== P2RY12 (P2Y purinoceptor 12) in Homo sapiens ==

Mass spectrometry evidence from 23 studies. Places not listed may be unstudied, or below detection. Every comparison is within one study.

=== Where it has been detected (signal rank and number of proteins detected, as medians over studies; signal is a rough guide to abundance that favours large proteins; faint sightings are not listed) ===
thoracic aorta — rank 860 of 6800 (1 study)
olfactory bulb — rank 1400 of 3300 (1 study)
substantia nigra — rank 1800 of 5000 (2 studies, 1500 to 2100)
cerebral cortex — rank 1900 of 5500 (3 studies, 1100 to 3400)
brainstem — rank 1700 of 4000 (1 study)
iPSC-derived microglia — rank 2200 of 6700 (2 studies, 1300 to 3100)
temporal cortex — rank 2400 of 4800 (2 studies)
brain — rank 2500 of 5100 (3 studies, 1600 to 3300)
white matter — rank 2100 of 3600 (3 studies, 540 to 4100)
dentate gyrus — rank 2700 of 4900 (1 study)
high-grade glioma — rank 2900 of 4600 (1 study)
prefrontal cortex — rank 5000 of 8500 (1 study)
microglia — rank 4600 of 7200 (1 study)

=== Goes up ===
10 µM TCBPS vs DMSO (8 days) [in vitro differentiated human SGBS adipocytes]: 1.6× (n=4)

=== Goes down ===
10 µM TBBPA vs DMSO (8 days) [in vitro differentiated human SGBS adipocytes]: 1.9× (n=4)
10 µM TCBPA vs DMSO (8 days) [in vitro differentiated human SGBS adipocytes]: 2.8× (n=4)
reconditioning with whole blood vs decellularized [tissue-engineered human veins]: 1.8× (n=15)

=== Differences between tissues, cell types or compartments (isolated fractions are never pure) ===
density fraction 4 (endo-lysosomal-enriched EVs) vs fraction 1 (plasma membrane-enriched EVs) [extracellular vesicles isolated by density gradient from postmortem brain tissue of individuals with Alzheimer's disease]: 2.1× higher (n=8)
density fraction 8 vs fraction 1 [extracellular vesicles isolated by density gradient from postmortem brain tissue of individuals with Alzheimer's disease]: 2.2× higher (n=5)
large EVs vs small EVs, both from non-demented controls [Homo sapiens prefrontal cortex]: 2× lower (n=3, technical repeats)
white matter vs cortex in control brain [laser-microdissected formalin-fixed post-mortem human brain tissue]: 2.6× higher (n=3)